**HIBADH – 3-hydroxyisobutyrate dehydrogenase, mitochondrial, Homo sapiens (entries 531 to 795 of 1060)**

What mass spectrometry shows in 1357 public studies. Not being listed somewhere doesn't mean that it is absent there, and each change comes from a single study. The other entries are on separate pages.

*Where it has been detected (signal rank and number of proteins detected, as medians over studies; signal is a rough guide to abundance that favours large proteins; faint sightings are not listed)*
- NLF cells — no. 1500 of 3600 (1 study)
- A549-ACE2 cells (Homo sapiens with Severe acute respiratory syndrome coronavirus 2) — no. 1900 of 5700 (3 studies, 1500 to 2100)
- RPTEC/TERT1 cells — no. 1500 of 3300 (2 studies, 1200 to 1700)
- U937 cells — no. 1900 of 5400 (6 studies, 830 to 2800)
- LS1034 cells — no. 2300 of 7900 (1 study)
- DAOY cells — no. 2000 of 5900 (2 studies, 1900 to 2000)
- LN-229 cells — no. 1100 of 2000 (2 studies, 730 to 1500)
- neural stem cells — no. 2300 of 8400 (2 studies, 1400 to 3300)
- lung endothelial cells — no. 2400 of 8500 (1 study)
- THP-1 macrophages (Homo sapiens with Vaccinia virus) — no. 2200 of 7200 (1 study)
- HGEK-16 gingival keratinocytes — no. 1400 of 3100 (1 study)
- dermal lymphatic endothelial cells — no. 1700 of 4600 (1 study)
- Huh-7 Lunet cells — no. 1300 of 2700 (1 study)
- embryonic stem cells — no. 2200 of 7100 (6 studies, 1400 to 4500)
- cancer cell lines — no. 2200 of 6900 (2 studies, 1900 to 2400)
- Jurkat cells — no. 2100 of 6300 (16 studies, middle half 1800 to 2500)
- OCI-Ly1 cells — no. 2300 of 7900 (1 study)
- trophoblast stem cells — no. 1900 of 5200 (2 studies, 1200 to 2500)
- SCC13 cells — no. 1700 of 4400 (1 study)
- K562 cells — no. 2000 of 6100 (21 studies, middle half 1500 to 3100)
- intestine — no. 1200 of 2200 (1 study)
- induced regulatory T cells — no. 1500 of 3500 (1 study)
- bone marrow stromal cells — no. 1400 of 2800 (2 studies, 1000 to 1800)
- air-liquid interface bronchial epithelial cultures (Homo sapiens with Rhinovirus C) — no. 1100 of 1900 (1 study)
- CD8+ CAR-T cells — no. 2100 of 6400 (1 study)
- LNCaP AI cells — no. 2200 of 6700 (1 study)
- sonicate fluid — no. 1400 of 2700 (1 study)
- LOUCY cells — no. 1600 of 3600 (1 study)
- bone marrow leukemic blasts — no. 1200 of 2200 (1 study)
- bone marrow stromal stem cells — no. 1600 of 3700 (1 study)
- metastatic tumor — no. 1200 of 2100 (1 study)
- decidua — no. 1200 of 1900 (1 study)
- EA.hy926 cells — no. 2400 of 7900 (2 studies, 2200 to 2500)
- blood outgrowth endothelial cells — no. 2400 of 8300 (1 study)
- bronchial epithelial cells — no. 1800 of 4600 (2 studies, 1200 to 2400)
- A549-ACE2 cells — no. 2000 of 5700 (3 studies, 1500 to 2100)
- 2102Ep cells — no. 1500 of 3200 (1 study)
- prostate tumor xenograft — no. 1000 of 1500 (1 study)
- HPNE cells — no. 1900 of 4900 (1 study)
- bone marrow mesenchymal progenitor cells — no. 1600 of 3500 (1 study)
- cortical organoids — no. 1900 of 4900 (4 studies, 1100 to 3700)
- brain endothelial cells — no. 2500 of 8500 (1 study)
- Caki-2 cells — no. 1600 of 3300 (1 study)
- HGEK-16 gingival keratinocytes (Homo sapiens with Aggregatibacter actinomycetemcomitans) — no. 1600 of 3300 (1 study)
- triple-negative breast cancer cells — no. 1300 of 2300 (1 study)
- IMR-32 cells — no. 1500 of 3200 (1 study)
- Huh7 cells (Homo sapiens with MERS coronavirus) — no. 2300 of 6900 (1 study)
- HFF-1 cells (Homo sapiens with Monkeypox virus) — no. 1500 of 3000 (1 study)
- PL45 cells — no. 1400 of 2500 (1 study)
- SUIT-2 cells — no. 1300 of 2300 (2 studies, 1200 to 1400)
- vertebra — no. 2100 of 5700 (1 study)
- ME-1 cells — no. 2100 of 5800 (1 study)
- ileum — no. 1600 of 3500 (1 study)
- HCT-15 cells — no. 2100 of 5900 (2 studies, 1500 to 2700)
- BLM cells — no. 2400 of 7700 (1 study)
- thymus — no. 1500 of 3100 (1 study)
- PEO1 cells — no. 2200 of 6300 (1 study)
- pancreatic duct-like organoids — no. 2000 of 5200 (2 studies, 1400 to 2600)
- induced neurons — no. 2300 of 6700 (4 studies, 2000 to 3800)
- iPSC-derived myoblasts — no. 2100 of 5700 (1 study)
- hESC-derived organoids — no. 2400 of 7200 (1 study)
- skin mast cells — no. 1500 of 2900 (1 study)
- ChiPS4 cells — no. 1700 of 3900 (1 study)
- olfactory bulb — no. 1600 of 3000 (2 studies, 940 to 2200)
- THP-1 cells — no. 2100 of 5500 (14 studies, middle half 1800 to 2800)
- SCC61 cells — no. 1600 of 3300 (1 study)
- A-498 cells — no. 2100 of 5300 (2 studies, 2000 to 2200)
- THP-1 macrophages — no. 2100 of 5200 (6 studies, 1300 to 2800)
- luminal progenitor cells — no. 2200 of 5800 (1 study)
- iPSC-derived neurons — no. 2300 of 6800 (6 studies, 1800 to 2900)
- SNU-423 cells — no. 2300 of 6600 (1 study)
- SW48 cells — no. 1700 of 3400 (1 study)
- Merkel cell carcinoma xenograft tumor (Homo sapiens with Mus musculus) — no. 3000 of 11000 (1 study)
- liver sinusoidal endothelial cells — no. 2400 of 6800 (1 study)
- trophectoderm-like cells — no. 2700 of 8600 (1 study)
- ACHN cells — no. 1700 of 3400 (1 study)
- skull — no. 2100 of 5100 (1 study)
- pancreatic tumor epithelium — no. 1600 of 3200 (1 study)
- myoblasts — no. 1500 of 2700 (2 studies, 1100 to 1900)
- OKF6/TERT1 cells — no. 1900 of 4100 (1 study)
- exocrine pancreas parenchyma — no. 1400 of 2500 (1 study)
- THP-1 cells (Homo sapiens with Mycobacterium marinum) — no. 1600 of 3100 (1 study)
- U251 cells — no. 2100 of 5400 (3 studies, 1600 to 3100)
- cultured cancer cells — no. 2700 of 8300 (1 study)
- adipose tissue mast cells — no. 1600 of 3000 (1 study)
- ES-2 cells — no. 2000 of 4800 (1 study)
- AGS cells — no. 2100 of 5300 (3 studies, 1600 to 2300)
- AC16 cells (Homo sapiens with Severe acute respiratory syndrome coronavirus 2) — no. 1900 of 4400 (1 study)
- OCI-AML2 cells — no. 2100 of 5200 (2 studies, 1400 to 2800)
- H4 neuroglioma cells — no. 1700 of 3500 (1 study)
- HFFF2 cells — no. 2400 of 6700 (1 study)
- HT-1080 cells — no. 2100 of 5000 (5 studies, 1500 to 3100)
- macrophages — no. 1800 of 3600 (2 studies, 1400 to 2200)
- 92-1 cells — no. 1600 of 2900 (1 study)
- podocytes — no. 1500 of 2700 (2 studies, 1200 to 1900)
- iPSC-derived cortical neurons — no. 2200 of 5500 (2 studies, 1600 to 2800)
- MDA-MB-231-LM2 cells — no. 2200 of 5600 (1 study)
- NCH82 cells — no. 1500 of 2600 (1 study)
- intracellular in epithelial cells (Pseudomonas aeruginosa with Homo sapiens) — no. 1900 of 4200 (1 study)
- K029A cells — no. 2400 of 6600 (1 study)
- pancreatic β-like cell spheroids — no. 1500 of 2400 (1 study)
- kidney tubular epithelial cells — no. 2900 of 9200 (1 study)
- LN-18 cells — no. 1400 of 2300 (1 study)
- lymphoblastoid cells — no. 1800 of 3600 (2 studies, 1300 to 2400)
- MM.1S cells — no. 2300 of 5600 (8 studies, middle half 2000 to 2400)
- imBMEP-A cells — no. 1800 of 3500 (1 study)
- pelvis — no. 2200 of 5400 (1 study)
- teratoma — no. 1800 of 3400 (1 study)
- epidermis of skin equivalent — no. 1800 of 3700 (1 study)
- MOLT-4 cells — no. 2400 of 6100 (1 study)
- 293T cells — no. 2200 of 5400 (2 studies, 1800 to 2700)
- KG-1 cells — no. 2400 of 6000 (1 study)
- adipose-derived stem cells — no. 1700 of 3100 (1 study)
- umbilical cord blood — no. 1400 of 2200 (1 study)
- circulating osteoprogenitor cells — no. 1700 of 2900 (1 study)
- neutrophils — no. 1900 of 3800 (2 studies, 1400 to 2400)
- JHOC-5 cells — no. 2600 of 6900 (2 studies, 2200 to 3000)
- mesenchymal stem cells — no. 2200 of 4800 (4 studies, 520 to 2600)
- Flp-In 293 cells — no. 2700 of 7700 (1 study)
- H1299 cells — no. 2700 of 7300 (3 studies, 1200 to 5200)
- VM-Cub-1 cells — no. 1500 of 2400 (1 study)
- Ewing sarcoma cells — no. 2700 of 7300 (1 study)
- A1847 cells — no. 2100 of 4400 (1 study)
- 293T cells (Homo sapiens with Severe acute respiratory syndrome coronavirus 2) — no. 2700 of 7600 (1 study)
- T cells — no. 1700 of 3000 (5 studies, 700 to 2300)
- KG-1a cells — no. 2400 of 6000 (1 study)
- CFPAC-1 cells — no. 1500 of 2200 (2 studies, 1400 to 1500)
- breast cell lines — no. 1500 of 2300 (1 study)
- dermal microvascular endothelial cells — no. 2600 of 6700 (2 studies, 2100 to 3100)
- iPSC-derived cardiomyocyte differentiation culture — no. 2100 of 4400 (1 study)
- monocytes — no. 1700 of 2800 (3 studies, 1500 to 2100)
- SK-MEL-147 cells — no. 2800 of 8000 (1 study)
- OCI cells — no. 1700 of 2900 (1 study)
- PC-3 and PC-3M cells — no. 1600 of 2600 (1 study)
- PL-21 cells — no. 2400 of 5700 (1 study)
- platelets — no. 1800 of 3300 (4 studies, 1400 to 2200)
- anus — no. 1600 of 2600 (1 study)
- RT-112 cells — no. 1600 of 2600 (1 study)
- Ishikawa cells — no. 2400 of 5400 (2 studies, 1500 to 3300)
- brain microvascular endothelial cells — no. 2300 of 4900 (5 studies, 1600 to 2500)
- HFFF-TERT fibroblasts — no. 2700 of 6900 (2 studies, 2000 to 3400)
- endothelial cells — no. 2100 of 4300 (1 study)
- gingival crevicular fluid (Homo sapiens with microbial community) — no. 1600 of 2500 (1 study)
- pluripotent stem cell-derived neurons — no. 2100 of 4100 (1 study)
- osteoblasts — no. 2700 of 7100 (1 study)
- aortic smooth muscle cells — no. 2400 of 5300 (1 study)
- CD8+ T cell clones — no. 1700 of 2800 (1 study)
- fibroblasts (Homo sapiens with Murine respirovirus) — no. 2800 of 7300 (1 study)
- A375R cells — no. 2500 of 5600 (1 study)
- PLB-985 cells — no. 2500 of 5900 (1 study)
- QBI-293 cells — no. 2800 of 7000 (1 study)
- Mono-Mac-6 cells — no. 2600 of 6000 (1 study)
- embryoid bodies — no. 2300 of 4700 (1 study)
- naive pluripotent stem cells — no. 2200 of 4300 (1 study)
- temporal cortex — no. 2500 of 5300 (1 study)
- SIG-M5 cells — no. 2600 of 5800 (1 study)
- MCF7 and T47D cells — no. 2900 of 7400 (1 study)
- SK-N-BE(2) cells (Homo sapiens with Human alphaherpesvirus 3) — no. 2500 of 5600 (1 study)
- PEER cells — no. 2000 of 3400 (1 study)
- Ewing sarcoma xenograft tumors (Homo sapiens with Mus musculus) — no. 2500 of 5600 (1 study)
- HFFF-TERT fibroblasts (Homo sapiens with Vaccinia virus) — no. 2800 of 6900 (2 studies, 2100 to 3500)
- nasal mucosa — no. 2100 of 4000 (1 study)
- hippocampal graft (Homo sapiens with Mus musculus) — no. 3000 of 7600 (1 study)
- neural stem cell spheroids — no. 1700 of 2600 (1 study)
- H1792 cells — no. 1800 of 2900 (1 study)
- iPSC-derived neural cells — no. 3100 of 8300 (1 study)
- Patu-T cells — no. 1800 of 2800 (1 study)
- GP2d cells — no. 2700 of 6200 (1 study)
- myoblasts (Homo sapiens with Zika virus) — no. 2000 of 3300 (1 study)
- carotid atherosclerotic plaque — no. 2300 of 4400 (1 study)
- differentiated neural progenitor cells — no. 2700 of 5900 (1 study)
- bronchial epithelial cells (Homo sapiens with Severe acute respiratory syndrome-related coronavirus) — no. 2600 of 5400 (1 study)
- MM6 cells — no. 2700 of 5900 (1 study)
- SW480 and SW620 cells — no. 2200 of 3700 (1 study)
- OCI-AML5 cells — no. 2800 of 5900 (1 study)
- monocytes (Homo sapiens with Zika virus) — no. 1900 of 2800 (1 study)
- RKO cells — no. 2800 of 5900 (5 studies, 2000 to 3600)
- NALM-6 cells — no. 3300 of 8100 (1 study)
- OV81.2 cells — no. 3100 of 7200 (1 study)
- bronchial epithelial cells (Homo sapiens with Severe acute respiratory syndrome coronavirus 2) — no. 2600 of 5400 (1 study)
- Purkinje cells — no. 2100 of 3400 (1 study)
- neural progenitor cells — no. 3100 of 7300 (3 studies, 1600 to 3300)
- KMS-34 cells — no. 2500 of 4700 (1 study)
- renal proximal tubular epithelial cells — no. 3200 of 7500 (1 study)
- ovarian clear cell carcinoma cells — no. 2900 of 6100 (1 study)
- HAP1 cells — no. 3100 of 7100 (11 studies, middle half 2300 to 3600)
- TEX cells — no. 3000 of 6800 (1 study)
- KARPAS-45 cells — no. 2100 of 3400 (1 study)
- urothelial cells (Homo sapiens with BK polyomavirus) — no. 3200 of 7500 (1 study)
- LUHMES cells — no. 2600 of 4700 (2 studies, 1800 to 3300)
- hematopoietic stem cells — no. 2200 of 3500 (1 study)
- head and neck squamous cell carcinoma tumor — no. 3600 of 9200 (1 study)
- renal proximal tubular epithelial cells (Homo sapiens with BK polyomavirus) — no. 3300 of 7500 (1 study)
- THP-1 cells (Homo sapiens with Semliki Forest virus) — no. 2700 of 4900 (1 study)
- blood platelets — no. 2500 of 4100 (1 study)
- EOL-1 cells — no. 3000 of 5900 (1 study)
- urothelial cells — no. 3300 of 7500 (1 study)
- HUVEC-CS cells — no. 3000 of 5900 (1 study)
- iPSC-derived neuronal cells — no. 3400 of 7600 (1 study)
- stratum corneum — no. 2300 of 3500 (1 study)
- P12-ICHIKAWA cells — no. 2300 of 3300 (1 study)
- activated CD4+ T cells — no. 2300 of 3400 (1 study)
- 1BR3-hTERT cells — no. 3400 of 7400 (1 study)
- CaOV3 cells — no. 2800 of 5000 (1 study)
- stem cell-derived cerebral organoids — no. 3000 of 5600 (1 study)
- EGI-1 cells — no. 3000 of 5800 (1 study)
- HFFF2 cells (Homo sapiens with Human betaherpesvirus 5) — no. 3300 of 6800 (1 study)
- NCI-H1568 cells — no. 3400 of 7200 (1 study)
- SD-1 cells — no. 3100 of 5700 (1 study)
- placenta barrier model — no. 3400 of 7000 (1 study)
- synovial membrane — no. 3400 of 7000 (1 study)
- SET-2 cells — no. 3200 of 5900 (1 study)
- H9 embryonic stem cells — no. 2800 of 4600 (1 study)
- D283 Med cells — no. 4100 of 9600 (1 study)
- PSN1 cells — no. 4000 of 8900 (1 study)
- SKM-1 cells — no. 3300 of 6000 (1 study)
- HEL cells — no. 3100 of 5500 (1 study)
- giant cell tumor of bone cells — no. 3600 of 7000 (1 study)
- blood neutrophils — no. 2800 of 4300 (5 studies, 1600 to 3000)
- KCNR cells — no. 4100 of 8700 (1 study)
- osteosarcoma cells — no. 3700 of 7100 (1 study)
- JeKo-1 cells — no. 3300 of 5500 (1 study)
- telencephalic organoids — no. 3500 of 5900 (1 study)
- double-positive cells — no. 3400 of 5800 (1 study)
- Ramos cells — no. 3700 of 6600 (3 studies, 2200 to 4200)
- neurons — no. 3500 of 5800 (1 study)
- HEL92.1.7 cells — no. 3600 of 5800 (1 study)
- mesangial cells — no. 4000 of 6800 (1 study)
- midbrain organoids — no. 3900 of 6300 (1 study)
- LM2 cells — no. 4400 of 7400 (1 study)
- KBM-7 cells — no. 4500 of 7500 (1 study)
- iPSC-derived astrocytes (Homo sapiens with JC polyomavirus) — no. 4600 of 7600 (1 study)
- TIG-3 cells — no. 4500 of 6700 (1 study)
- MAST109 cells — no. 5200 of 8700 (1 study)
- MFM223 and MDA-MB-231 cells — no. 4700 of 6900 (1 study)
- Mast97 cells — no. 5500 of 8700 (1 study)

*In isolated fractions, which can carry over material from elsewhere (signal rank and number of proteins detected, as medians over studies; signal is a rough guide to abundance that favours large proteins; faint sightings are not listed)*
- U2OS cells, mitochondrial membranes — no. 190 of 3600 (1 study)
- K562 cells, mitochondria — no. 200 of 3100 (1 study)
- SH-SY5Y cells, mitochondria — no. 190 of 3000 (1 study)
- podocytes, integrin adhesion complexes — no. 62 of 280 (1 study)
- liver, mitochondria — no. 87 of 480 (1 study)
- K562 cells, mitochondria soluble fraction — no. 200 of 2200 (1 study)
- HEK293T cells, mitochondria — no. 220 of 2800 (3 studies, 200 to 290)
- retina, lysis buffer extract — no. 330 of 4400 (1 study)
- HEK293F cells, microsomes — no. 300 of 3500 (1 study)
- fibroblasts, mitochondria — no. 260 of 2300 (1 study)
- glomerulus, cellular fraction — no. 260 of 2300 (1 study)
- fibroblasts, mitochondria-enriched membranes — no. 300 of 3100 (1 study)
- liver, low-speed pellet — no. 370 of 3600 (1 study)
- U2OS cells, mitochondria-enriched membranes — no. 400 of 3900 (1 study)
- skeletal muscle, mitochondria-enriched fraction — no. 220 of 1100 (1 study)
- kidney tubulointerstitium, cellular fraction — no. 300 of 2000 (1 study)
- liver, RIPA-soluble fraction — no. 320 of 2200 (1 study)
- glioblastoma cells, mitochondria-associated membranes — no. 600 of 7500 (1 study)
- liver, S9 fraction — no. 220 of 850 (1 study)
- HepG2 cells, mitochondria — no. 310 of 1700 (1 study)
- retinal pigment epithelium, mitochondria-enriched fraction — no. 500 of 4100 (1 study)
- angular gyrus, sarkosyl-insoluble fraction — no. 700 of 7500 (1 study)
- SiHa cells, cytoplasm — no. 380 of 2200 (1 study)
- umbilical vein endothelial cells, mitochondria — no. 460 of 2900 (1 study)
- primary hepatocytes, culture medium — no. 250 of 870 (1 study)
- U2OS cells, mitochondria — no. 400 of 2100 (1 study)
- HCT116 cells, nucleus — no. 640 of 4700 (1 study)
- stomach, ultrafiltrate below 10 kDa — no. 400 of 1700 (1 study)
- MIA PaCa-2 cells, soluble fraction — no. 440 of 2000 (1 study)